# CSTF1 – Cleavage stimulation factor subunit 1 in Bos taurus

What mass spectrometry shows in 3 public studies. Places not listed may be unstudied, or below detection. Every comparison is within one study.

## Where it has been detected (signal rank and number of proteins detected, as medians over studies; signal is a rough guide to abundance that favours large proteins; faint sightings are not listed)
• myoblasts; #2600 of 4800 (1 study)
• granulosa cells; #2700 of 4100 (1 study)

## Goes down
• primary bovine myoblast lines derived from skeletal muscle and expanded in culture | conventional differentiation medium vs undifferentiated myoblasts in myoblast medium | 1.5× (n=2)

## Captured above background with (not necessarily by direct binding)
• immunoprecipitates from bovine testis | anti-alpha4s pull-down vs OX8 control antibody pull-down | 8× (n=4)